Homo sapiens ACTC1 – Actin, alpha cardiac muscle 1

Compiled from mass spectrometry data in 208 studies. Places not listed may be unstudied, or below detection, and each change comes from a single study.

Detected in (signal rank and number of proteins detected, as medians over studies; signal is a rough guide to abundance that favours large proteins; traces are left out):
  right atrial appendage	no. 1 of 3900 (1 study)
  myotubes	no. 1 of 2500 (1 study)
  left atrium	no. 2 of 5300 (1 study)
  iPSC-derived cardiomyocytes	no. 2 of 3300 (5 studies, 1 to 2900)
  left ventricle	no. 3 of 5000 (3 studies, 2 to 15)
  right atrium	no. 4 of 5200 (2 studies, 2 to 5)
  heart	no. 6 of 4200 (3 studies, 1 to 8)
  left atrial appendage	no. 5 of 2200 (1 study)
  femoral artery	no. 7 of 3600 (1 study)
  right ventricle myocardium	no. 10 of 2600 (1 study)
  cardiac organoids	no. 14 of 5000 (2 studies, 1 to 27)
  iPSC-derived cardiac cells	no. 18 of 6800 (1 study)
  intestine	no. 16 of 2600 (1 study)
  iPSC-derived myoblasts	no. 28 of 5700 (1 study)
  kidney organoids	no. 26 of 3800 (2 studies, 17 to 36)
  thyroid	no. 22 of 1900 (1 study)
  lymph node	no. 23 of 2000 (1 study)
  left ventricle myocardium	no. 23 of 1700 (2 studies, 5 to 41)
  placental villi	no. 39 of 3200 (1 study)
  microglia	no. 63 of 7200 (1 study)
  placental villi (Homo sapiens with Zika virus)	no. 44 of 3200 (1 study)
  interventricular septum	no. 62 of 5400 (1 study)
  WI-38 cells	no. 55 of 2500 (1 study)
  uterine fluid	no. 55 of 2400 (1 study)
  differentiated neural progenitor cells	no. 91 of 5900 (1 study)
  SQ20B cells	no. 68 of 3200 (1 study)
  Huh7 cells (Homo sapiens with Severe acute respiratory syndrome coronavirus 2)	no. 110 of 7600 (1 study)
  MCF7-TR cells	no. 75 of 3100 (1 study)
  JSQ-3 cells	no. 80 of 3300 (1 study)
  3D bone model	no. 82 of 3300 (1 study)
  RPMI 8226 cells	no. 57 of 1600 (1 study)
  proximal tubular epithelial cells	no. 120 of 6400 (1 study)
  NALM-6 cells	no. 140 of 8100 (1 study)
  skeletal muscle myotubes	no. 96 of 3400 (2 studies, 4 to 190)
  subcutaneous adipose tissue	no. 74 of 1900 (2 studies, 64 to 83)
  blastocyst	no. 130 of 5800 (1 study)
  SCC61 cells	no. 97 of 3300 (1 study)
  BxPC-3 cells	no. 100 of 3400 (2 studies)
  hTERT RPE-1 cells	no. 150 of 7100 (1 study)
  visceral adipose tissue	no. 85 of 2300 (1 study)
  KBM-7 cells	no. 160 of 7500 (1 study)
  tumor pericytes	no. 140 of 5600 (1 study)
  C-28/I2 cells	no. 120 of 3800 (1 study)
  germinal vesicle oocytes	no. 150 of 6000 (1 study)
  T-ALL cells	no. 170 of 7500 (1 study)
  myocardium	no. 150 of 6000 (1 study)
  melanoma tumor	no. 100 of 2700 (1 study)
  glioblastoma stem cells	no. 120 of 3400 (1 study)
  heart left ventricle	no. 150 of 5500 (3 studies, 3 to 5000)
  293T cells	no. 180 of 7600 (1 study)
  OSU-CLL cells	no. 63 of 840 (1 study)
  293T cells (Homo sapiens with Severe acute respiratory syndrome coronavirus 2)	no. 190 of 7600 (1 study)
  low-grade serous ovarian carcinoma cell lines	no. 160 of 5500 (1 study)
  cervical squamous cell carcinoma cells	no. 180 of 6300 (1 study)
  2-cell embryo	no. 180 of 6100 (1 study)
  prostate tumor xenograft	no. 89 of 1500 (1 study)
  synovial fibroblasts	no. 110 of 2200 (1 study)
  prefrontal cortex	no. 170 of 5100 (2 studies, 53 to 290)
  U1 cells (Homo sapiens with Human immunodeficiency virus 1)	no. 200 of 6400 (1 study)
  testicular peritubular cells	no. 86 of 1200 (1 study)
  luminal progenitor cells	no. 200 of 5800 (1 study)
  white matter	no. 95 of 1300 (2 studies, 19 to 170)
  vertebral bone marrow	no. 74 of 760 (1 study)
  brain	no. 190 of 4900 (2 studies, 170 to 200)
  pancreatic cancer cells	no. 180 of 4000 (1 study)
  2102Ep cells	no. 160 of 3200 (1 study)
  bile duct	no. 200 of 4600 (1 study)
  acute myeloid leukemia cells	no. 200 of 4300 (1 study)
  HepaRG cells	no. 140 of 2200 (1 study)
  bronchoalveolar lavage fluid	no. 140 of 2000 (3 studies, 100 to 310)
  articular cartilage	no. 78 of 490 (1 study)
  retina	no. 230 of 4100 (2 studies, 41 to 420)
  N/TERT-1 keratinocytes	no. 320 of 6900 (1 study)
  synovial fluid	no. 89 of 490 (1 study)
  A549 cells (Homo sapiens with Human adenovirus C serotype 5)	no. 300 of 5600 (1 study)
  U937 cells	no. 360 of 6800 (2 studies, 190 to 530)
  ovarian clear cell carcinoma cells	no. 370 of 6100 (1 study)
  foreskin fibroblasts	no. 420 of 7200 (1 study)
  EGI-1 cells	no. 390 of 5800 (1 study)
  skeletal muscle	no. 250 of 2100 (9 studies, middle half 66 to 450)
  lymph node perfusate	no. 220 of 1500 (1 study)
  A673 cells	no. 460 of 6300 (1 study)
  naive pluripotent stem cells	no. 390 of 4300 (1 study)
  iPSC-derived cortical neurons	no. 440 of 4600 (1 study)
  medulloblastoma	no. 550 of 7200 (1 study)
  A549 cells (Homo sapiens with Simian adenovirus Y25 with Severe acute respiratory syndrome coronavirus 2)	no. 520 of 6400 (1 study)
  CHLA-266 cells	no. 340 of 2700 (1 study)
  MCF7 and T47D cells	no. 580 of 7400 (1 study)
  SW620 cells	no. 500 of 5200 (2 studies, 280 to 730)
  HEK293T cells (Homo sapiens with Human immunodeficiency virus 2)	no. 200 of 810 (1 study)
  SF188 cells	no. 390 of 2800 (1 study)
  embryoid bodies	no. 680 of 7200 (1 study)
  iPSC-derived neuronal cells	no. 700 of 7600 (1 study)
  EBC-1 cells	no. 670 of 7100 (1 study)
  pleura	no. 610 of 5500 (1 study)
  CHME3 cells	no. 500 of 3800 (1 study)
  NB1 cells	no. 700 of 6700 (1 study)
  hippocampus	no. 590 of 4700 (2 studies, 180 to 1000)
  brain capillary	no. 190 of 390 (1 study)
  1BR3-hTERT cells	no. 830 of 7400 (1 study)
  bone marrow plasma cells	no. 540 of 2800 (1 study)
  gingival crevicular fluid	no. 310 of 880 (1 study)
  GSC456 glioblastoma stem cells	no. 880 of 7000 (1 study)
  BeWo b30 cells	no. 630 of 3400 (1 study)
  internal thoracic artery endothelial cells	no. 600 of 3000 (1 study)
  OKF6/TERT1 cells	no. 720 of 4100 (1 study)
  BPH1 cells	no. 450 of 1600 (1 study)
  HEK293T cells (Homo sapiens with Human immunodeficiency virus 1)	no. 360 of 890 (1 study)
  SNU-C5 cells (Homo sapiens with Escherichia coli)	no. 1200 of 9100 (1 study)
  iPSC-derived neural cells	no. 1200 of 8300 (1 study)
  muscle-tendon tissue	no. 710 of 3000 (1 study)
  colorectal cancer organoids	no. 1000 of 6200 (1 study)
  SNU-C5 cells	no. 1200 of 8000 (1 study)
  CA1 region of hippocampus	no. 1100 of 5300 (1 study)
  DU145 cells	no. 1300 of 6000 (1 study)
  endothelial cells	no. 1100 of 4300 (1 study)
  cancer-associated fibroblasts	no. 1400 of 6400 (1 study)
  LNCaP-abl cells	no. 790 of 1900 (1 study)
  lymphoblastoid cells	no. 1300 of 3600 (2 studies, 420 to 2200)
  SNU-423 cells	no. 1800 of 6600 (1 study)
  sonicate fluid	no. 1200 of 2700 (1 study)
  Hep3B2.1-7 cells	no. 2000 of 6600 (1 study)
  midbrain organoids	no. 1900 of 6300 (1 study)
  QBI-293 cells	no. 2100 of 7000 (1 study)
  mammary xenograft tumor (Homo sapiens with Mus musculus)	no. 2500 of 8100 (1 study)
  H1299 cells	no. 2100 of 5700 (2 studies, 140 to 4000)
  iris	no. 1500 of 2800 (1 study)
  thyroid gland	no. 1900 of 4000 (1 study)
  BT-549 cells	no. 2100 of 4800 (1 study)
  cortical plate	no. 1600 of 2600 (1 study)
  motor cortex	no. 1800 of 3000 (1 study)
  ventricular zone	no. 1800 of 2600 (1 study)
  BT-474 cells	no. 2600 of 4800 (1 study)
  T47D cells	no. 2600 of 4800 (1 study)
  Huh7 xenograft tumor (Homo sapiens with Mus musculus)	no. 2600 of 4400 (1 study)
  entorhinal cortex	no. 3000 of 4800 (1 study)
  Huh7 cells (Homo sapiens with SARS coronavirus)	no. 3500 of 6500 (1 study)
  perirhinal cortex	no. 3100 of 4900 (1 study)
  LNCaP cells	no. 3400 of 6000 (1 study)
  cancer cell lines	no. 3800 of 6600 (1 study)
  A549 cells (Homo sapiens with Influenza A virus)	no. 5900 of 8600 (1 study)

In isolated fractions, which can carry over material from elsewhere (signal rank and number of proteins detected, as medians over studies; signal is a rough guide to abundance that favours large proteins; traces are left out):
  frontal cortex, extracellular matrix	no. 14 of 900 (1 study)
  subventricular zone, extracellular matrix	no. 17 of 700 (1 study)
  neuroblastoma xenograft, plasma membrane	no. 62 of 4300 (1 study)
  breast fibroblasts, extracellular vesicles	no. 41 of 1900 (1 study)
  Jurkat cells, extracellular vesicles	no. 74 of 4600 (1 study)
  middle frontal gyrus, membranes	no. 51 of 1700 (1 study)
  3D bone model, culture medium	no. 60 of 2300 (1 study)
  retina, extracellular vesicles	no. 52 of 1300 (1 study)
  HFFF-TERT fibroblasts, cell surface	no. 70 of 1900 (2 studies, 52 to 88)
  white matter, extracellular vesicles	no. 96 of 3500 (1 study)
  kidney organoids, cellular fraction	no. 110 of 4100 (1 study)
  HCT116 cells, mitochondria	no. 110 of 2700 (1 study)
  HAP1 cells, nucleus	no. 70 of 1000 (1 study)
  JEG-3 cells, extracellular vesicles (Homo sapiens with Zika virus)	no. 88 of 1600 (1 study)
  fibroblasts, mitochondria-enriched membranes	no. 130 of 3100 (1 study)
  kidney organoids, extracellular matrix	no. 140 of 3500 (1 study)
  saliva, extracellular vesicles	no. 61 of 660 (1 study)
  palmar fascia, decellularized extracellular matrix	no. 60 of 430 (1 study)
  HaCaT cells, cell surface	no. 110 of 1100 (1 study)
  iPSC-derived cortical neurons, insoluble fraction	no. 200 of 3200 (1 study)
  NCI-H358 cells in decellularized lung scaffold, extracellular matrix extract (Homo sapiens with Rattus norvegicus)	no. 200 of 3000 (1 study)
  pancreatic cancer cell lines, culture medium	no. 230 of 1800 (1 study)
  THP-1 cells, cell surface	no. 140 of 540 (1 study)
  786-O cells, extracellular vesicles	no. 160 of 690 (1 study)
  keratinocytes, culture medium	no. 230 of 1200 (1 study)
  blood plasma, depleted of abundant proteins	no. 280 of 1600 (2 studies, 100 to 460)
  MDA-MB-231 cells, culture medium	no. 440 of 3000 (1 study)
  HL-60 cells, nucleus	no. 300 of 1300 (1 study)
  MOLM-13 cells, mitochondria	no. 430 of 2100 (1 study)
  stem cells from human exfoliated deciduous teeth, culture medium	no. 450 of 2100 (1 study)
  HEK293T cells, mitochondria	no. 560 of 2800 (2 studies, 390 to 740)
  HIPEC cells, extracellular vesicles (Homo sapiens with Human betaherpesvirus 5)	no. 540 of 2300 (1 study)
  HIPEC cells, extracellular vesicles	no. 540 of 2200 (1 study)
  PC-3 cells, membranes	no. 780 of 4600 (1 study)
  dental pulp stem cells, culture medium	no. 640 of 2300 (1 study)
  metastatic melanoma tissue, extracellular vesicles	no. 1100 of 6000 (1 study)
  PNT2 cells, membranes	no. 900 of 3000 (1 study)
  cancer-associated fibroblasts, culture medium	no. 1200 of 4100 (1 study)

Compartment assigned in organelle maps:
  dense cytosol	MRC-5 cells, fibroblasts
  cytoplasm	MRC-5 cells, fibroblasts
  cytosol	THP-1 cells, A549 cells

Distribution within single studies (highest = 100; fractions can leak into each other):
  foreskin fibroblasts 100, embryoid bodies 63, induced pluripotent stem cells 51
  induced pluripotent stem cells 100, HT-29 cells 51, RKO cells 46
  foreskin fibroblasts 100, embryonic stem cells 28, 2102Ep cells 27
  RPE1 cells 100, U2OS cells 64, HCT116 cells 50, HEK293T cells 29
  cancer-associated fibroblasts culture medium 100, pancreatic cancer cell lines culture medium 42, colorectal cancer cell lines culture medium 41, lung cancer cell lines culture medium 40
  fractions of DiFi cells: extracellular vesicles 100, heavy extracellular vesicles 24
  fractions of HEK293T cells: microsomes 100, whole 38, REEP5-positive ER membrane vesicles 14
  fractions of HEK293T cells: microsomes 100, whole 58, SEC61b-positive ER membrane vesicles 17

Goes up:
  human BxPC-3 pancreatic ductal adenocarcinoma cells; RS-35d (20 µM, 24 h) vs DMSO vehicle: 2× (n=3)
  10-week cortical organoids differentiated from human induced pluripotent stem cells vs human induced pluripotent stem cells (UCLiOO017-A-1 line); cortical organoids (BrainPhys medium) vs undifferentiated iPSCs: 1.5× (n=3)
  human HCCLM3 hepatocellular carcinoma cells; TGFB1 (10 ng/mL, 48 h) vs untreated: 1.6× (n=3)
  human HEK293 wild-type cells; hypoxia (1% O2, 1 week) vs normoxia (21% O2): 1.7× (n=3)
  human Ff-I01 iPSCs differentiated into hepatocyte-like cells in 2D culture; day 4 of differentiation vs day 0 iPSCs: 1.3× (n=2)
  human Ff-I01 iPSCs differentiated into hepatocyte-like cells in 2D culture; day 7 of differentiation vs day 0 iPSCs: 1.6× (n=3)
  kidney organoids differentiated from human induced pluripotent stem cells; day 34 vs day 22 of differentiation: 4.9× (n=3)
  immortalized human KM155C25 skeletal muscle satellite cells; differentiation day 2 (48 h) vs proliferating myoblasts (day -1): 1.4× (n=3)
  immortalized human KM155C25 skeletal muscle satellite cells; differentiation day 3 (72 h) vs proliferating myoblasts (day -1): 2.1× (n=3)
  immortalized human KM155C25 skeletal muscle satellite cells; differentiation day 4 (96 h) vs proliferating myoblasts (day -1): 2.4× (n=3)
  single human PC3 prostate cancer cells; cisplatin-induced drug-resistant cells vs parental: 2.7× (n=72)
  primary proximal tubular epithelial cells cultured from human kidney; hypoxia (1% O2, 24 h) vs normoxia (20% O2, 24 h): 1.3× (n=3)
  human ReNcell neural stem cells differentiated into neurons; day 3 vs day 0 of neuronal induction, 2D culture: 1.9× (n=2)
  human ReNcell neural stem cells differentiated into neurons; day 8 vs day 0 of neuronal induction, 2D culture: 2.3× (n=2)
  human ReNcell neural stem cells differentiated into neurons; day 18 vs day 0 of neuronal induction, 2D culture: 1.7× (n=2)
  pooled Type II muscle fibres from vastus lateralis of young men in the resistance training group; after vs before 4 weeks of resistance training: 4.2× (n=9)

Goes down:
  human A673 Ewing sarcoma cells; 3D culture vs 2D adherent culture, control shGFP cells: 1.4× (n=3)
  aortic valve tissue from human patients; severe calcific aortic stenosis vs non-stenotic controls: 3.5× (n=9)
  10-week cortical organoids differentiated from human induced pluripotent stem cells vs human induced pluripotent stem cells (UCLiOO017-A-1 line); cortical organoids (IDMA medium) vs undifferentiated iPSCs: 12× (n=3)
  human Ff-I01 iPSCs differentiated into hepatocyte-like cells in 2D culture; day 11 of differentiation vs day 0 iPSCs: 2.1× (n=3)
  human Ff-I01 iPSCs differentiated into hepatocyte-like cells in 2D culture; day 13 of differentiation vs day 0 iPSCs: 2× (n=3)
  human Ff-I01 iPSCs differentiated into hepatocyte-like cells in 2D culture; day 17 of differentiation vs day 0 iPSCs: 4.6× (n=2)
  human Ff-I01 iPSCs differentiated into hepatocyte-like cells in 2D culture; day 21 of differentiation vs day 0 iPSCs: 7.8× (n=3)
  iPSC-derived kidney organoids at day 25 of differentiation; hypoxia (1% O2, 48 h) then 5-day normoxic recovery vs normoxia at day 25: 1.9× (n=4)
  liver tissue from patients with hepatocellular carcinoma; hepatocellular carcinoma tumor vs adjacent non-tumor tissue: 1.5× (n=124)
  surface proteins of human monocyte-derived macrophages differentiated in culture from CD14+ blood monocytes; interferon gamma (M1 polarisation) vs M-CSF-only control: 1.5× (n=2)
  pancreatic cells differentiated in vitro from human embryonic stem cell line HUES8; day 59 duct-like organoids vs day 13 pancreatic progenitors: 2× (n=3)
  formalin-fixed paraffin-embedded soft tissue sarcoma tumours from patients; synovial sarcoma vs undifferentiated pleomorphic sarcoma: 1.7× (n=8)
  human U1 promonocytic cells latently infected with HIV-1; DON vs untreated: 1.6× (n=3)

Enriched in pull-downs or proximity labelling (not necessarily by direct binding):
  streptavidin pull-downs of newly synthesized extracellular matrix proteins from human NCI-H358 lung carcinoma cells grown in decellularized rat lung scaffolds; Ac4GalNAz-labelled pull-down vs vehicle (DMSO) pull-down: quantified only in scaffold Ac4GalNAz (n=3)
  anti-GFP pull-downs from human U2OS cells; GFP-VPS4a pull-down vs GFP control pull-down: 3.3× (n=3)
  anti-RPA70 immunoprecipitates from FACS-sorted G1-phase human U-2 OS FUCCI cells vs anti-IgG control immunoprecipitates from FACS-sorted G1-phase human U-2 OS FUCCI cells; RPA70 pull-down vs IgG control: 2.4× (n=4)

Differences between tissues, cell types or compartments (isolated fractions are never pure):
  Homo sapiens; embryonal carcinoma cells vs foreskin fibroblasts: 3.5× lower (n=3)
  Homo sapiens ascites; EV-rich SEC fraction vs bulk protein SEC fraction: 5.1× higher (n=12)
  Homo sapiens culture medium; CAF secretome vs colorectal cancer cell secretome: 2.3× higher (n=9)
  conditioned medium of human DiFi colorectal cancer cells; supermeres vs extracellular vesicle pellet, 2D culture: 4.2× lower (n=3)
  conditioned medium of human DiFi colorectal cancer cells; supermeres vs extracellular vesicle pellet, 3D culture: 2.3× lower (n=3)
  conditioned medium of human DiFi colorectal cancer cells grown in a 3D hollow-fiber bioreactor; heavy EVs vs small EVs: 2× lower (n=4)
  conditioned medium of human DiFi colorectal cancer cells grown in a 3D hollow-fiber bioreactor; non-vesicular fraction vs small EVs: 20× lower (n=4)
  Homo sapiens; embryonic stem cells vs foreskin fibroblasts: 3.5× lower (n=3)
  Homo sapiens; fibroblasts vs iPSCs: 2× higher (n=3)
  human HEK293T cells expressing cleavable epitope-tagged SEC61b; microsomes vs cell lysate: 1.5× higher (n=3)
  Homo sapiens; HT-29 cells vs iPSCs: 1.9× lower (n=3)
  laser-microdissected formalin-fixed paraffin-embedded lung sections from people with idiopathic pulmonary fibrosis; blood vessels vs alveoli: 5.3× higher (n=3)
  Homo sapiens extracellular vesicles; MDA-MB-453 exosomes vs MCF7 exosomes: 2.3× higher (n=4)
  Homo sapiens; RKO cells vs iPSCs: 2.2× lower (n=3)
  human SW480 colorectal cancer cells; small extracellular vesicles vs cell lysate: 3.2× higher (n=3)
  human SW480 colorectal cancer cells; large extracellular vesicles vs cell lysate: 3.8× higher (n=3)
  human SW480 colorectal cancer cells; small membrane-bound remnants vs cell lysate: 3.2× higher (n=3)
  human SW620 colorectal cancer cells; small extracellular vesicles vs cell lysate: 8.1× higher (n=3)
  human SW620 colorectal cancer cells; large extracellular vesicles vs cell lysate: 7.4× higher (n=3)
  human SW620 colorectal cancer cells; small membrane-bound remnants vs cell lysate: 2.8× higher (n=3)
  Homo sapiens; synovial fluid vs blood plasma: 4.5× higher (n=9)